## Lrrc14b (leucine rich repeat containing 14B) in Rattus norvegicus

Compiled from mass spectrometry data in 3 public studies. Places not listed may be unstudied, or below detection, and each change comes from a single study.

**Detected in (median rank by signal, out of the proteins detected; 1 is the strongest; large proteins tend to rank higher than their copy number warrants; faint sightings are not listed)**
heart [#3300 of 6500 (2 studies, 3000 to 3600)]
right atrium [#3300 of 5700 (1 study)]
right ventricle [#3300 of 5300 (1 study)]
left atrium [#3600 of 5600 (1 study)]
left ventricle [#3600 of 5400 (1 study)]